**Pomonic acid**

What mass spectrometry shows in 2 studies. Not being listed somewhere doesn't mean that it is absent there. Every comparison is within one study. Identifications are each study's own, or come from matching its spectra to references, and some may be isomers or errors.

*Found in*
- fruit (Prunus armeniaca)  1 study

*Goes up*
- infested gallery phloem vs adjacent uninfested phloem [phloem of green ash (Fraxinus pennsylvanica) trees infested by emerald ash borer, sampled in a natural forest]: 26× (n=4)
- infested gallery phloem vs adjacent uninfested phloem [phloem of white ash (Fraxinus americana) trees infested by emerald ash borer, sampled in a natural forest]: 7.7× (n=4)